**Negative-ion lipid profile of wild-type mouse tibialis anterior muscle**

Tibialis anterior, a fast-twitch hindlimb muscle, was taken from wild-type mice and its lipids were analysed by reversed-phase liquid chromatography-mass spectrometry in negative ion mode. This mode favours anionic and acidic lipids such as free fatty acids, phosphatidylethanolamines, phosphatidylserines, phosphatidylinositols, phosphatidylglycerols and cardiolipins.

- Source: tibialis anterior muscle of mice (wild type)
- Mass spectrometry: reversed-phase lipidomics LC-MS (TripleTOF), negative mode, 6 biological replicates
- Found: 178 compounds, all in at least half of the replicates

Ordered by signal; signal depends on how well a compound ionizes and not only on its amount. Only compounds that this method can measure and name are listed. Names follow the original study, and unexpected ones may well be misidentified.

1. FA 16:0
2. FA 18:0
3. PE 40:6
4. FA 18:1
5. FA 18:2
6. Arachidonic acid
7. PS 40:6
8. PC 36:4
9. PI 38:4
10. PG 34:1
11. FA 20:0
12. FA 20:1
13. FA 20:2
14. PE 44:10
15. PG 36:2
16. PC 32:1
17. PE 42:9
18. PE P-38:4
19. PC 40:7
20. PS 40:5
21. PE P-36:1
22. PE 44:12
23. PC 30:0
24. PC 36:1
25. PC 36:5
26. PE 39:7
27. PE 41:6
28. PE 36:1
29. PE 34:2
30. PE 40:4
31. FA 22:0
32. PI 40:6
33. Cer 18:1;O2/18:0
34. PE 42:11
35. PE 38:3
36. PC 34:3
37. PI 40:5
38. PE P-42:6
39. PS 38:4
40. PE 36:6
41. PC 32:2
42. PE 42:10
43. PC 34:4
44. PG 34:2
45. PC 30:1
46. PE 37:6
47. PC 39:6
48. PI 38:3
49. PC 38:3
50. PE P-40:4
51. PE 34:3
52. PC 33:1
53. PE 39:5
54. LPE 16:0
55. PI 38:5
56. FA 22:1
57. PC 38:2
58. PC 36:0
59. LPE 18:1
60. PS 38:6
61. FA 24:1
62. PE P-38:3
63. CL 74:1
64. PE P-36:5
65. PE 39:4
66. PC 39:7
67. PG 40:6
68. PG 32:0
69. CL 72:6
70. PC 29:0
71. PC 40:4
72. Cer 18:1;O2/24:1
73. PG 38:4
74. CL 76:11
75. CL 74:3
76. PS 40:7
77. PC 35:1
78. PE 44:7
79. PG 36:3
80. PE P-38:2
81. PC 31:0
82. PC 35:2
83. PC 28:0
84. PC 39:8
85. PE P-42:4
86. PI 36:2
87. PC 37:7
88. PS 42:7
89. FA 22:3
90. CL 76:12
91. CL 76:10
92. PE P-32:0
93. PC 33:2
94. PC 31:1
95. PC 33:0
96. PE 37:5
97. PE P-38:1
98. LPE 18:2
99. LPE 20:4
100. CL 72:7
101. PG 35:1
102. PE 36:0
103. CL 74:8
104. PC 42:1
105. PC 37:1
106. PC 39:5
107. PE 40:10
108. PC 37:4
109. PC 38:1
110. PE 38:1
111. PC 41:6
112. FA 22:2
113. PE P-32:1
114. PG 32:1
115. CL 72:8
116. PC 35:3
117. PE 30:0
118. PG 38:3
119. PG 38:6
120. PS 40:8
121. PG 40:7
122. PG 38:5
123. PG 40:5
124. PC 44:12
125. CL 80:15
126. PC 37:2
127. PG 36:0
128. PE 42:1
129. PC 30:2
130. CL 74:10
131. PE 37:2
132. PE 40:2
133. CL 74:7
134. Cer 18:1;O2/24:0
135. PE 39:8
136. Cer 18:1;O2/22:0
137. CL 70:5
138. PI 40:7
139. PS 42:10
140. CL 70:7
141. PE 34:4
142. PG 44:12
143. CL 72:5
144. PE 35:2
145. Cer 18:1;O2/16:0
146. CL 78:13
147. FA 24:2
148. PI 36:4
149. PE 37:1
150. PE 40:1
151. PG 33:0
152. PG 33:1
153. CL 78:12
154. CL 76:9
155. PE 42:3
156. PE 42:2
157. CL 66:3
158. PC 37:3
159. PE 35:4
160. PG 36:4
161. PG 40:8
162. PG 34:3
163. Cer 18:1;O2/20:0
164. CL 74:11
165. PE 33:0
166. PE 33:2
167. PE 35:3
168. PG 42:9
169. CL 72:1
170. PG 44:11
171. PE 30:1
172. PE P-30:0
173. PE 31:1
174. PG 42:10
175. FA 24:3
176. PS 40:9
177. PG 38:7
178. PG 36:5

Free palmitic, stearic and oleic acids lead the list, partly because free acids ionize readily as anions and partly because lipases can release them after sampling. Among membrane lipids, PE 40:6 stands out; this species usually carries docosahexaenoic acid, which is common in muscle membranes. Cardiolipins, the signature lipids of the inner mitochondrial membrane, are detected at lower levels.